Title: SYTL3, Synaptotagmin-like protein 3, Homo sapiens

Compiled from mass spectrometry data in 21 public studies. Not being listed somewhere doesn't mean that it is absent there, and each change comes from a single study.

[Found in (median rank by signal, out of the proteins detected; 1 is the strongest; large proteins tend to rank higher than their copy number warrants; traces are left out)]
- skin mast cells	no. 440 of 2900 (1 study)
- adipose tissue mast cells	no. 510 of 3000 (1 study)
- skin-derived mast cells	no. 740 of 4100 (1 study)
- blood neutrophils	no. 3400 of 5000 (1 study)
- T cells	no. 3500 of 5300 (2 studies, 3500 to 3600)
- CD4+ T cells	no. 4300 of 7700 (2 studies, 3700 to 5000)
- sperm	no. 4300 of 6800 (2 studies, 3000 to 5500)
- CD8+ CAR-T cells	no. 4200 of 6400 (1 study)

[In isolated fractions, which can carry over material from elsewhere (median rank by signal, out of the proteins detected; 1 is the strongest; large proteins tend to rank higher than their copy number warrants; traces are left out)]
- seminal plasma, extracellular vesicles	no. 660 of 2200 (1 study)

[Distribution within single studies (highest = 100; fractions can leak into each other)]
- TALL-104 cells 100, HPB-ALL cells 24, TMD5 cells 23, COG-LL-332h cells 13, down to NALL-1 cells 7

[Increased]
- auxin-induced UPF1 depletion (24 h) vs DMSO — human HCT116 cells with auxin-inducible degron-tagged UPF1 — 1.7× (n=4)

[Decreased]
- Torin plus ATR inhibitor vs Torin alone — cultured human cells (FamC set) — 1.5× (n=4)
- Torin plus ATR inhibitor vs Torin alone — cultured human cells (FamB set) — 1.4× (n=4)
- PHD2 and GSTP1 double knockout vs control — human HT29 colorectal cancer cells — 1.5× (n=3)
- squamous cell carcinoma vs adenocarcinoma — early-stage non-small cell lung cancer tumours — 1.4× (n=32)
- large cell neuroendocrine carcinoma vs adenocarcinoma — early-stage non-small cell lung cancer tumours — 1.4× (n=10)

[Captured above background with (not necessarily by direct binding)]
- BirA-KINDLIN3 vs wild type, both with biotin — streptavidin pull-downs from human NB4 promyelocytic leukemia cells differentiated with ATRA for 7 days — 4× (n=3)
- BirA-KINDLIN3 vs wild type, both without added biotin — streptavidin pull-downs from human NB4 promyelocytic leukemia cells differentiated with ATRA for 7 days — 2.3× (n=3)

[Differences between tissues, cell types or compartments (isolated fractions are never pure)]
- membrane/organelle fraction vs cytosol, resting cells — Homo sapiens CD4+ T cells — 2.4× higher (n=3)

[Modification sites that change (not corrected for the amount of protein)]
- S185 phosphorylation (Q4VX76): long-term estrogen-deprived (LTED) vs parental, both serum-starved and unstimulated — human MCF7 breast cancer cells — 6.8× higher (n=3)
- S185 phosphorylation (Q4VX76): 10% serum (10 min) vs untreated — human ML-1 cells — 2.4× lower (n=4)
- S185 phosphorylation (Q4VX76): SCF (30 min) vs untreated — human skin-derived mast cells cultured from skin — 2.4× lower (n=3)
- S185 phosphorylation (Q4VX76): SCF (30 min) vs untreated — human skin-derived mast cells cultured from foreskin tissue — 2.4× lower (n=3)
- S231 phosphorylation (Q4VX76): 10% serum (10 min) vs untreated — human cardiac myocytes (HCM) in culture — 2.9× lower (n=4)
- S231 phosphorylation (Q4VX76): SCF (8 min) vs untreated — human skin-derived mast cells cultured from skin — 1.6× lower (n=3)
- S231 phosphorylation (Q4VX76): SCF (30 min) vs untreated — human skin-derived mast cells cultured from skin — 2× lower (n=3)
- S231 phosphorylation (Q4VX76): SCF (8 min) vs untreated — human skin-derived mast cells cultured from foreskin tissue — 1.6× lower (n=3)
- S231 phosphorylation (Q4VX76): SCF (30 min) vs untreated — human skin-derived mast cells cultured from foreskin tissue — 2× lower (n=3)
- T157 phosphorylation (Q4VX76): SCF (8 min) vs untreated — human skin-derived mast cells cultured from skin — 4.1× higher (n=3)
- T157 phosphorylation (Q4VX76): SCF (30 min) vs untreated — human skin-derived mast cells cultured from skin — 4.2× higher (n=3)
- T157 phosphorylation (Q4VX76): SCF (8 min) vs untreated — human skin-derived mast cells cultured from foreskin tissue — 4.1× higher (n=3)
- T157 phosphorylation (Q4VX76): SCF (30 min) vs untreated — human skin-derived mast cells cultured from foreskin tissue — 4.2× higher (n=3)
- T233 phosphorylation (Q4VX76): copanlisib plus subasumstat (24 h) vs vehicle control (24 h) — human pancreatic ductal adenocarcinoma cells — 2× higher (n=3)